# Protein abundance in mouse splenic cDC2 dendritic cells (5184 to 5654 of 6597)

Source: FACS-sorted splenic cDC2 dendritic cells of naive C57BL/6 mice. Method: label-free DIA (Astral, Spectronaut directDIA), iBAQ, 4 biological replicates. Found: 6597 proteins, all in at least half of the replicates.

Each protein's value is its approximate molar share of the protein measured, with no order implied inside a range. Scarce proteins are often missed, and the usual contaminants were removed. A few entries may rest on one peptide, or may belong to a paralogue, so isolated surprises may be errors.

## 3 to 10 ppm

| gene | protein |
| --- | --- |
| Aar2 | Protein AAR2 homolog |
| Abhd4 | (Lyso)-N-acylphosphatidylethanolamine lipase |
| Acsl3 | Fatty acid CoA ligase Acsl3 |
| Actr6 | Actin-related protein 6 |
| Adat2 | tRNA-specific adenosine deaminase 2 |
| Adat3 | Probable inactive tRNA-specific adenosine deaminase-like protein 3 |
| Adcy7 | Adenylate cyclase type 7 |
| Adgre4 | Adhesion G protein-coupled receptor E4 |
| Afg1l | AFG1-like ATPase |
| Aifm2 | Ferroptosis suppressor protein 1 |
| Ak6 | Adenylate kinase isoenzyme 6 |
| Akap11 | E9A kinase (PRKA) anchor protein 11 |
| Akt1s1 | Proline-rich AKT1 substrate 1 |
| Alkbh6 | Probable RNA/DNA demethylase ALKBH6 |
| Ammecr1 | Nuclear protein AMMECR1 |
| Amz1 | Archaemetzincin-1 |
| Ankrd17 | Ankyrin repeat domain-containing protein 17 |
| Ankrd27 | Ankyrin repeat domain-containing protein 27 |
| Ankrd28 | Serine/threonine-protein phosphatase 6 regulatory ankyrin repeat subunit A |
| Ankzf1 | tRNA endonuclease ANKZF1 |
| Antxr2 | Anthrax toxin receptor 2 |
| Ap4b1 | AP-4 complex subunit beta-1 |
| Ap4e1 | AP-4 complex subunit epsilon-1 |
| Aph1a | Gamma-secretase subunit APH-1A |
| Arhgap12 | Rho GTPase-activating protein 12 |
| Armcx3 | Armadillo repeat-containing X-linked protein 3 |
| Asf1b | Histone chaperone ASF1B |
| Atf2 | Cyclic AMP-dependent transcription factor ATF-2 |
| Atg2a | Autophagy-related protein 2 homolog A |
| Atp13a2 | Polyamine-transporting ATPase 13A2 |
| Atp7a | Copper-transporting ATPase 1 |
| B3gat3 | Galactosylgalactosylxylosylprotein 3-beta-glucuronosyltransferase 3 |
| B3gnt8 | UDP-GlcNAc:betaGal beta-1,3-N-acetylglucosaminyltransferase 8 |
| Bag3 | BAG family molecular chaperone regulator 3 |
| Baz2b | Bromodomain adjacent to zinc finger domain protein 2B |
| Bcar3 | Breast cancer anti-estrogen resistance protein 3 homolog |
| Bcl2a1 | Bcl-2-related protein A1 |
| Bet1l | BET1-like protein |
| Bgn | Biglycan |
| Bhlha15 | Class A basic helix-loop-helix protein 15 |
| Bicral | BRD4-interacting chromatin-remodeling complex-associated protein-like |
| Bmal2 | Basic helix-loop-helix ARNT-like protein 2 |
| Bnip3l | BCL2/adenovirus E1B 19 kDa protein-interacting protein 3-like |
| Cand2 | Cullin-associated NEDD8-dissociated protein 2 |
| Cap2 | Adenylyl cyclase-associated protein 2 |
| Card6 | E9Caspase recruitment domain family, member 6 |
| Casp9 | Caspase-9 |
| Cbx6 | Chromobox protein homolog 6 |
| Ccdc69 | Coiled-coil domain-containing protein 69 |
| Ccnl1 | Cyclin-L1 |
| Ceacam1 | Cell adhesion molecule CEACAM1 |
| Cenpp | Centromere protein P |
| Cenpq | Centromere protein Q |
| Cenpt | Centromere protein T |
| Cep120 | Centrosomal protein of 120 kDa |
| Cep131 | Centrosomal protein of 131 kDa |
| Cep192 | E9Q4Centrosomal protein 192 |
| Cep250 | Centrosome-associated protein CEP250 |
| Cerk | Ceramide kinase |
| Chaf1a | Chromatin assembly factor 1 subunit A |
| Chd7 | Chromodomain-helicase-DNA-binding protein 7 |
| Chtf18 | Chromosome transmission fidelity protein 18 homolog |
| Cib1 | Calcium and integrin-binding protein 1 |
| Cic | Protein capicua homolog |
| Cln6 | Q3Ceroid-lipofuscinosis, neuronal 6 |
| Clu | Clusterin |
| Cntrob | Centrobin |
| Cplx2 | Complexin-2 |
| Csnk1g1 | Casein kinase I isoform gamma-1 |
| Ctso | Cathepsin O |
| Ctu1 | Cytoplasmic tRNA 2-thiolation protein 1 |
| Cyb5d2 | Neuferricin |
| Cygb | Cytoglobin |
| Cyp39a1 | 24-hydroxycholesterol 7-alpha-hydroxylase |
| Cyp4v2 | Cytochrome P450 4V2 |
| Dapk2 | Death-associated protein kinase 2 |
| Ddah2 | Putative hydrolase DDAH2 |
| Ddx19b | Q8R3RNA helicase |
| Dennd5a | DENN domain-containing protein 5A |
| Dgke | Diacylglycerol kinase epsilon |
| Dhx33 | ATP-dependent RNA helicase DHX33 |
| Dhx40 | Probable ATP-dependent RNA helicase DHX40 |
| Dmac2l | ATP synthase subunit s, mitochondrial |
| Dnaja4 | DnaJ homolog subfamily A member 4 |
| Dnajb14 | DnaJ homolog subfamily B member 14 |
| Dnajc15 | DnaJ homolog subfamily C member 15 |
| Dnajc16 | DnaJ homolog subfamily C member 16 |
| Dnajc25 | DnaJ homolog subfamily C member 25 |
| Dnajc30 | DnaJ homolog subfamily C member 30, mitochondrial |
| Dnase1l3 | Deoxyribonuclease gamma |
| Dock1 | Dedicator of cytokinesis protein 1 |
| Dohh | Deoxyhypusine hydroxylase |
| Dram2 | DNA damage-regulated autophagy modulator protein 2 |
| Dsn1 | Kinetochore-associated protein DSN1 homolog |
| Dusp22 | Dual specificity protein phosphatase 22 |
| Ecd | Protein ecdysoneless homolog |
| Eif2ak3 | Eukaryotic translation initiation factor 2-alpha kinase 3 |
| Eif4e3 | Eukaryotic translation initiation factor 4E type 3 |
| Elac1 | Zinc phosphodiesterase ELAC protein 1 |
| Ephx2 | Bifunctional epoxide hydrolase 2 |
| Esam | Endothelial cell-selective adhesion molecule |
| Esrra | Steroid hormone receptor ERR1 |
| Evi2a | Protein EVI2A |
| Fam118a | Protein FAM118A |
| Fam151b | Protein FAM151B |
| Fam234a | Protein FAM234A |
| Fam241a | Uncharacterized protein FAM241A |
| Fanci | Fanconi anemia group I protein homolog |
| Fars2 | Phenylalanine--tRNA ligase, mitochondrial |
| Fbrs | Probable fibrosin-1 |
| Fem1aa | Protein fem-1 homolog A-A |
| Ferry3 | FERRY endosomal RAB5 effector complex subunit 3 |
| Fez2 | Fasciculation and elongation protein zeta-2 |
| Ffar2 | Free fatty acid receptor 2 |
| Flcn | Folliculin |
| Foxn3 | Forkhead box protein N3 |
| Fpr1 | fMet-Leu-Phe receptor |
| FRRS1 | Ferric-chelate reductase 1 |
| Fuca2 | Plasma alpha-L-fucosidase |
| Fut11 | GDP-fucose protein O-fucosyltransferase 4 |
| Galnt3 | Polypeptide N-acetylgalactosaminyltransferase 3 |
| Gcfc2 | Intron Large complex component GCFC2 |
| Gde1 | Glycerophosphodiester phosphodiesterase 1 |
| Ghdc | GH3 domain-containing protein |
| Golga4 | Golgin subfamily A member 4 |
| Gpatch1 | G patch domain-containing protein 1 |
| Gstt1 | Glutathione S-transferase theta-1 |
| Gtpbp3 | 5-taurinomethyluridine-[tRNA] synthase subunit GTPB3, mitochondrial |
| Gxylt1 | Glucoside xylosyltransferase 1 |
| H2-Q8 | H-2 class I histocompatibility antigen, Q8 alpha chain |
| H2bc1 | Histone H2B type 1-A |
| Haus3 | HAUS augmin-like complex subunit 3 |
| Havcr2 | Hepatitis A virus cellular receptor 2 homolog |
| Hdac4 | Histone deacetylase 4 |
| Hebp1 | Heme-binding protein 1 |
| Higd1a | HIG1 domain family member 1A, mitochondrial |
| Hirip3 | HIRA-interacting protein 3 |
| Hs2st1 | Heparan sulfate 2-O-sulfotransferase 1 |
| Hscb | Iron-sulfur cluster co-chaperone protein HscB |
| Iap | IgE-binding protein |
| Ibtk | Inhibitor of Bruton tyrosine kinase |
| Ids | Iduronate 2-sulfatase |
| Ifitm2 | Interferon-induced transmembrane protein 2 |
| Igf2r | Cation-independent mannose-6-phosphate receptor |
| Inafm2 | A0A1L1InaF motif containing 2 |
| Itfg1 | T-cell immunomodulatory protein |
| Itm2c | Integral membrane protein 2C |
| Itpkb | B2Kinase |
| Jmjd7 | Bifunctional peptidase and (3S)-lysyl hydroxylase Jmjd7 |
| Jund | Transcription factor JunD |
| Kansl1 | KAT8 regulatory NSL complex subunit 1 |
| Kbtbd2 | Kelch repeat and BTB domain-containing protein 2 |
| Klf16 | Krueppel-like factor 16 |
| Klhl18 | Kelch-like protein 18 |
| Kmt2d | Histone-lysine N-methyltransferase 2D |
| Knop1 | Lysine-rich nucleolar protein 1 |
| Kntc1 | Kinetochore-associated protein 1 |
| Krcc1 | Lysine-rich coiled-coil protein 1 |
| Leprotl1 | Leptin receptor overlapping transcript-like 1 |
| Lig4 | DNA ligase 4 |
| Lin54 | Protein lin-54 homolog |
| Llgl1 | Lethal(2) giant larvae protein homolog 1 |
| Lsm11 | U7 snRNA-associated Sm-like protein LSm11 |
| Ltb | Lymphotoxin-beta |
| Ly6g6c | Lymphocyte antigen 6 complex locus protein G6c |
| Ly75 | Lymphocyte antigen 75 |
| Map3k1 | Mitogen-activated protein kinase kinase kinase 1 |
| Mapk12 | Mitogen-activated protein kinase 12 |
| Mars2 | Methionine--tRNA ligase, mitochondrial |
| Mcrip1 | Mapk-regulated corepressor-interacting protein 1 |
| Med30 | Mediator of RNA polymerase II transcription subunit 30 |
| Med7 | Mediator of RNA polymerase II transcription subunit 7 |
| Mettl18 | Histidine protein methyltransferase 1 homolog |
| Mettl2 | tRNA N(3)-cytidine methyltransferase METTL2 |
| Micall1 | MICAL-like protein 1 |
| Mipep | Mitochondrial intermediate peptidase |
| Mocs1 | Molybdenum cofactor biosynthesis protein 1 |
| Mpnd | MPN domain-containing protein |
| Mrm1 | rRNA methyltransferase 1, mitochondrial |
| Mrpl49 | Large ribosomal subunit protein mL49 |
| Msh3 | DNA mismatch repair protein Msh3 |
| Mtf2 | Metal-response element-binding transcription factor 2 |
| Mtrfr | Mitochondrial translation release factor in rescue |
| Mvk | Mevalonate kinase |
| N4bp2 | F8NEDD4 binding protein 2 |
| Ncoa2 | Nuclear receptor coactivator 2 |
| Ncoa6 | Nuclear receptor coactivator 6 |
| Ncoa7 | Nuclear receptor coactivator 7 |
| Ndst1 | Bifunctional heparan sulfate N-deacetylase/N-sulfotransferase 1 |
| Nectin1 | Nectin-1 |
| Nemp2 | Nuclear envelope integral membrane protein 2 |
| Nherf2 | Na(+)/H(+) exchange regulatory cofactor NHE-RF2 |
| Nin | Ninein |
| Nkrf | NF-kappa-B-repressing factor |
| Nktr | NK-tumor recognition protein |
| Noa1 | Nitric oxide-associated protein 1 |
| Nprl3 | GATOR1 complex protein NPRL3 |
| Nr2c2ap | Nuclear receptor 2C2-associated protein |
| Nrde2 | Nuclear exosome regulator NRDE2 |
| Nsun4 | 5-cytosine rRNA methyltransferase NSUN4 |
| Nudt18 | 8-oxo-dGDP phosphatase NUDT18 |
| Oasl1 | 2'-5'-oligoadenylate synthase-like protein 1 |
| Oasl2 | 2'-5'-oligoadenylate synthase-like protein 2 |
| Ogfrl1 | Opioid growth factor receptor-like protein 1 |
| Optn | Optineurin |
| Orc6 | Origin recognition complex subunit 6 |
| Ormdl3 | ORM1-like protein 3 |
| Osbpl3 | Oxysterol-binding protein-related protein 3 |
| Otud7b | OTU domain-containing protein 7B |
| Pagr1a | PAXIP1-associated glutamate-rich protein 1A |
| Pak4 | Serine/threonine-protein kinase PAK 4 |
| Pdcd7 | Programmed cell death protein 7 |
| Pde1b | Dual specificity calcium/calmodulin-dependent 3',5'-cyclic nucleotide phosphodiesterase 1B |
| Pde5a | cGMP-specific 3',5'-cyclic phosphodiesterase |
| Pdk2 | [Pyruvate dehydrogenase (acetyl-transferring)] kinase isozyme 2, mitochondrial |
| Pdrg1 | p53 and DNA damage-regulated protein 1 |
| Pex13 | Peroxisomal membrane protein PEX13 |
| Pex7 | Peroxisomal targeting signal 2 receptor |
| Phka2 | Phosphorylase b kinase regulatory subunit alpha, liver isoform |
| Phyh | Phytanoyl-CoA dioxygenase, peroxisomal |
| Pigb | GPI alpha-1,2-mannosyltransferase 3 |
| Pigo | GPI ethanolamine phosphate transferase 3, catalytic subunit |
| Pik3c2a | Phosphatidylinositol 4-phosphate 3-kinase C2 domain-containing subunit alpha |
| Pklr | Pyruvate kinase PKLR |
| Plod1 | Procollagen-lysine,2-oxoglutarate 5-dioxygenase 1 |
| Plpp1 | Phospholipid phosphatase 1 |
| Plpp6 | Polyisoprenoid diphosphate/phosphate phosphohydrolase PLPP6 |
| Plscr1 | Phospholipid scramblase 1 |
| Poll | DNA polymerase lambda |
| Polr3gl | DNA-directed RNA polymerase III subunit RPC7-like |
| Ppp6r2 | Serine/threonine-protein phosphatase 6 regulatory subunit 2 |
| Prdm10 | PR domain zinc finger protein 10 |
| Prdm2 | A2A7PR domain containing 2, with ZNF domain |
| Prkag2 | 5'-AMP-activated protein kinase subunit gamma-2 |
| Prkci | Protein kinase C iota type |
| Prmt7 | Protein arginine N-methyltransferase 7 |
| Ptar1 | A0A494B9Protein prenyltransferase alpha subunit repeat containing 1 |
| Ptp4a3 | Protein tyrosine phosphatase type IVA 3 |
| Pxmp4 | Peroxisomal membrane protein 4 |
| Pygo2 | Q80Pygopus 2 |
| Q8BGC1 | UPF0489 protein C5orf22 homolog |
| Q8VE95 | UPF0598 protein C8orf82 homolog |
| Rab28 | Ras-related protein Rab-28 |
| Rab2b | Ras-related protein Rab-2B |
| Rbm15b | Putative RNA-binding protein 15B |
| Rbm43 | RNA-binding protein 43 |
| Recql5 | ATP-dependent DNA helicase Q5 |
| Reep4 | Receptor expression-enhancing protein 4 |
| Retreg1 | Reticulophagy regulator 1 |
| Rfesd | Rieske domain-containing protein |
| Rflnb | Refilin-B |
| Rgl1 | Ral guanine nucleotide dissociation stimulator-like 1 |
| Rnf121 | E3 ubiquitin ligase Rnf121 |
| Rnf169 | E3 ubiquitin-protein ligase RNF169 |
| Saraf | Store-operated calcium entry-associated regulatory factor |
| Scin | Scinderin |
| Selenof | Selenoprotein F |
| Selp | P-selectin |
| Sergef | Secretion-regulating guanine nucleotide exchange factor |
| Serpina3m | Serine protease inhibitor A3M |
| Serpinc1 | Antithrombin-III |
| Setx | Probable helicase senataxin |
| Sh3bp2 | SH3 domain-binding protein 2 |
| Sh3pxd2b | SH3 and PX domain-containing protein 2B |
| Shcbp1 | SHC SH2 domain-binding protein 1 |
| Shkbp1 | SH3KBP1-binding protein 1 |
| Sirpb1 | B7Sirpb1 protein |
| Slc16a10 | Monocarboxylate transporter 10 |
| Slc22a12 | Solute carrier family 22 member 12 |
| Slc25a15 | Mitochondrial ornithine transporter 1 |
| Slc25a16 | Solute carrier family 25 member 16 |
| Slc30a6 | Zinc transporter 6 |
| Slc38a1 | Sodium-coupled neutral amino acid symporter 1 |
| Slc38a2 | Sodium-coupled neutral amino acid symporter 2 |
| Slc43a2 | Large neutral amino acids transporter small subunit 4 |
| Slc7a1 | High affinity cationic amino acid transporter 1 |
| Slc9a6 | Sodium/hydrogen exchanger 6 |
| Slfn9 | Schlafen family member 9 |
| Smarcad1 | SWI/SNF-related matrix-associated actin-dependent regulator of chromatin subfamily A containing DEAD/H box 1 |
| Smcr8 | Guanine nucleotide exchange protein SMCR8 |
| Smim5 | Small integral membrane protein 5 |
| Snap47 | Synaptosomal-associated protein 47 |
| Snta1 | Alpha-1-syntrophin |
| Sntb1 | Beta-1-syntrophin |
| Snupn | Snurportin-1 |
| Snx13 | Sorting nexin-13 |
| Snx8 | Sorting nexin-8 |
| Sorbs2 | Sorbin and SH3 domain-containing protein 2 |
| Spice1 | Spindle and centriole-associated protein 1 |
| Sppl2a | Signal peptide peptidase-like 2A |
| Srgap3 | SLIT-ROBO Rho GTPase-activating protein 3 |
| Stab2 | Stabilin-2 |
| Stk11 | Serine/threonine-protein kinase STK11 |
| Swi5 | DNA repair protein SWI5 homolog |
| Taf9 | Transcription initiation factor TFIID subunit 9 |
| Tax1bp3 | Tax1-binding protein 3 |
| Tbx21 | T-box transcription factor TBX21 |
| Tcp11l1 | T-complex protein 11-like protein 1 |
| Tdp2 | Tyrosyl-DNA phosphodiesterase 2 |
| Tdrp | Testis development-related protein |
| Tep1 | Telomerase protein component 1 |
| Tespa1 | Protein TESPA1 |
| Tgfbi | Transforming growth factor-beta-induced protein ig-h3 |
| Thada | tRNA (32-2'-O)-methyltransferase regulator THADA |
| Tigd2 | Tigger transposable element-derived protein 2 |
| Tlk1 | Serine/threonine-protein kinase tousled-like 1 |
| Tlr2 | Toll-like receptor 2 |
| Tm7sf3 | Transmembrane 7 superfamily member 3 |
| Tmcc1 | Transmembrane and coiled-coil domains protein 1 |
| Tmem120a | Transmembrane protein 120A |
| Tmem147 | BOS complex subunit TMEM147 |
| Tmem186 | Transmembrane protein 186 |
| Tmem223 | Transmembrane protein 223 |
| Tmem41a | Transmembrane protein 41A |
| Tnfaip3 | Tumor necrosis factor alpha-induced protein 3 |
| Tnks1bp1 | 182 kDa tankyrase-1-binding protein |
| Topbp1 | DNA topoisomerase 2-binding protein 1 |
| Tpx2 | Targeting protein for Xklp2 |
| Trac | T-cell receptor alpha chain constant |
| Traf6 | TNF receptor-associated factor 6 |
| Trim11 | E3 ubiquitin-protein ligase TRIM11 |
| Trim41 | E3 ubiquitin-protein ligase TRIM41 |
| Trps1 | Zinc finger transcription factor Trps1 |
| Tsen2 | tRNA-splicing endonuclease subunit Sen2 |
| Tspan9 | Tetraspanin-9 |
| Ttf2 | Transcription termination factor 2 |
| Tuba8 | Tubulin alpha-8 chain |
| Ube2e2 | Ubiquitin-conjugating enzyme E2 E2 |
| Ube2j2 | Ubiquitin-conjugating enzyme E2 J2 |
| Ube3b | Ubiquitin-protein ligase E3B |
| Ugcg | Ceramide glucosyltransferase |
| Upp1 | Uridine phosphorylase 1 |
| Uxs1 | UDP-glucuronic acid decarboxylase 1 |
| Vcpkmt | Protein N-lysine methyltransferase METTL21D |
| Wdr24 | GATOR2 complex protein WDR24 |
| Wdr53 | WD repeat-containing protein 53 |
| Wwp2 | NEDD4-like E3 ubiquitin-protein ligase WWP2 |
| Yrdc | Threonylcarbamoyl-AMP synthase |
| Zbtb1 | Zinc finger and BTB domain-containing protein 1 |
| Zbtb14 | Zinc finger and BTB domain-containing protein 14 |
| Zbtb33 | Transcriptional regulator Kaiso |
| Zc2hc1a | Zinc finger C2HC domain-containing protein 1A |
| Zc3h12d | Probable ribonuclease ZC3H12D |
| Zc3h7b | F8Zinc finger CCCH type containing 7B |
| Zdhhc3 | Palmitoyltransferase ZDHHC3 |
| Zfyve1 | Zinc finger FYVE domain-containing protein 1 |
| Zfyve26 | Zinc finger FYVE domain-containing protein 26 |
| Zmym4 | Zinc finger MYM-type protein 4 |
| Znf24 | Zinc finger protein 24 |
| Znf296 | Zinc finger protein 296 |
| Znf516 | Zinc finger protein 516 |
| Zng1 | Zinc-regulated GTPase metalloprotein activator 1 |
| Zscan26 | Zinc finger and SCAN domain-containing protein 26 |
| Zwilch | Protein zwilch homolog |

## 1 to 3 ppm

| gene name | protein |
| --- | --- |
| Abca9 | ATP-binding cassette sub-family A member 9 |
| Abhd15 | Protein ABHD15 |
| Acad11 | Acyl-CoA dehydrogenase family member 11 |
| Acta1 | Actin, alpha skeletal muscle |
| Arhgef11 | Q68Rho guanine nucleotide exchange factor (GEF) 11 |
| Arl11 | ADP-ribosylation factor-like protein 11 |
| Aurkaip1 | Small ribosomal subunit protein mS38 |
| Calcoco1 | Calcium-binding and coiled-coil domain-containing protein 1 |
| Card10 | Caspase recruitment domain-containing protein 10 |
| Cbx4 | E3 SUMO-protein ligase CBX4 |
| Ccna2 | Cyclin-A2 |
| Cip2a | Protein CIP2A |
| Clk1 | Dual specificity protein kinase CLK1 |
| Copz2 | Coatomer subunit zeta-2 |
| Crebrf | CREB3 regulatory factor |
| Csrp2 | Cysteine and glycine-rich protein 2 |
| Ddx28 | Probable ATP-dependent RNA helicase DDX28 |
| Dennd4a | E9Q8DENN/MADD domain containing 4A |
| Dhcr24 | Delta(24)-sterol reductase |
| Dhrs3 | Short-chain dehydrogenase/reductase 3 |
| Dlg2 | Disks large homolog 2 |
| Dnmbp | Dynamin-binding protein |
| Dop1b | Protein DOP1B |
| Epg5 | Ectopic P granules protein 5 homolog |
| Esco1 | N-acetyltransferase ESCO1 |
| Etv3 | ETS translocation variant 3 |
| Fam169b | Protein FAM169B |
| Fam193a | Protein FAM193A |
| Fcmr | Immunoglobulin mu Fc receptor |
| Fmc1 | Protein FMC1 homolog |
| Foxj2 | Forkhead box protein J2 |
| Gca | Grancalcin |
| Gmpr | GMP reductase 1 |
| Gp5 | Platelet glycoprotein V |
| Gpr107 | Protein GPR107 |
| Gpr89 | Golgi pH regulator |
| Gpx3 | Glutathione peroxidase 3 |
| Gtpbp10 | GTP-binding protein 10 |
| Hmgcr | 3-hydroxy-3-methylglutaryl-coenzyme A reductase |
| Hmgn3 | High mobility group nucleosome-binding domain-containing protein 3 |
| Homer3 | Homer protein homolog 3 |
| Icmt | Protein-S-isoprenylcysteine O-methyltransferase |
| Ilrun | Protein ILRUN |
| Immp2l | Mitochondrial inner membrane protease subunit 2 |
| Ints6l | Integrator complex subunit 6-like |
| Itsn1 | Intersectin-1 |
| Katnb1 | Katanin p80 WD40 repeat-containing subunit B1 |
| Kdm2b | Lysine-specific demethylase 2B |
| Kif1c | Kinesin-like protein KIF1C |
| Klhl14 | Kelch-like protein 14 |
| Klhl36 | Kelch-like protein 36 |
| Kmt5a | N-lysine methyltransferase KMT5A |
| Ksr1 | Kinase suppressor of Ras 1 |
| Lrrc8a | Volume-regulated anion channel subunit LRRC8A |
| Lsm14b | Protein LSM14 homolog B |
| Ly6e | Lymphocyte antigen 6E |
| Maf1 | Repressor of RNA polymerase III transcription MAF1 homolog |
| Mib1 | E3 ubiquitin-protein ligase MIB1 |
| Minpp1 | Multiple inositol polyphosphate phosphatase 1 |
| Mras | Ras-related protein M-Ras |
| Msantd2 | Myb/SANT-like DNA-binding domain-containing protein 2 |
| Mtcl2 | Microtubule cross-linking factor 2 |
| Mterf2 | Transcription termination factor 2, mitochondrial |
| Mtmr4 | Phosphatidylinositol-3,5-bisphosphate 3-phosphatase MTMR4 |
| Mus81 | Structure-specific endonuclease subunit MUS81 |
| Myo6 | Unconventional myosin-VI |
| Mzt2 | Mitotic-spindle organizing protein 2 |
| Ndufs6 | NADH dehydrogenase [ubiquinone] iron-sulfur protein 6, mitochondrial |
| Nlrp10 | NACHT, LRR and PYD domains-containing protein 10 |
| Nt5m | 5'(3')-deoxyribonucleotidase, mitochondrial |
| Orc1 | Origin recognition complex subunit 1 |
| P01636 | Ig kappa chain V-V region MOPC 149 |
| Pald1 | Paladin |
| Paqr9 | Membrane progesterone receptor epsilon |
| Pex6 | Peroxisomal ATPase PEX6 |
| Phospho2 | Pyridoxal phosphate phosphatase PHOSPHO2 |
| Pisd | Phosphatidylserine decarboxylase proenzyme, mitochondrial |
| Plod3 | Multifunctional procollagen lysine hydroxylase and glycosyltransferase LH3 |
| Pold4 | DNA polymerase delta subunit 4 |
| Pot1 | Protection of telomeres protein 1 |
| Prorsd1 | Prolyl-tRNA synthetase associated domain-containing protein 1 |
| Rab44 | Ras-related protein Rab-44 |
| Rad54l2 | Helicase ARIP4 |
| Rbsn | Rabenosyn-5 |
| Rcc1l | RCC1-like G exchanging factor-like protein |
| Rdh10 | Retinol dehydrogenase 10 |
| Rere | Arginine-glutamic acid dipeptide repeats protein |
| Rhbdf2 | Inactive rhomboid protein 2 |
| Rictor | Rapamycin-insensitive companion of mTOR |
| RO60 | RNA-binding protein Ro60 |
| Rpain | RPA-interacting protein |
| Sardh | Sarcosine dehydrogenase, mitochondrial |
| Secisbp2l | Selenocysteine insertion sequence-binding protein 2-like |
| Selenoi | Ethanolaminephosphotransferase 1 |
| Setd6 | N-lysine methyltransferase SETD6 |
| Sh3bp5l | SH3 domain-binding protein 5-like |
| Slc25a44 | Solute carrier family 25 member 44 |
| Slc30a1 | Proton-coupled zinc antiporter SLC30A1 |
| Snx14 | Sorting nexin-14 |
| Snx29 | Sorting nexin-29 |
| Sos1 | Son of sevenless homolog 1 |
| Spns1 | Protein spinster homolog 1 |
| Srfbp1 | Serum response factor-binding protein 1 |
| Tab2 | TGF-beta-activated kinase 1 and MAP3K7-binding protein 2 |
| Tarbp2 | RISC-loading complex subunit TARBP2 |
| Tfpt | TCF3 fusion partner homolog |
| Tmem126b | Complex I assembly factor TMEM126B, mitochondrial |
| Tmem135 | Transmembrane protein 135 |
| Tmem177 | Transmembrane protein 177 |
| Tmem63a | Mechanosensitive cation channel TMEM63A |
| Traf3 | TNF receptor-associated factor 3 |
| Usp38 | Ubiquitin carboxyl-terminal hydrolase 38 |
| Zbtb7b | Zinc finger and BTB domain-containing protein 7B |
| Zcchc9 | Zinc finger CCHC domain-containing protein 9 |
| Zdhhc17 | Palmitoyltransferase ZDHHC17 |
| Zdhhc6 | Palmitoyltransferase ZDHHC6 |
| Znf451 | E3 SUMO-protein ligase ZNF451 |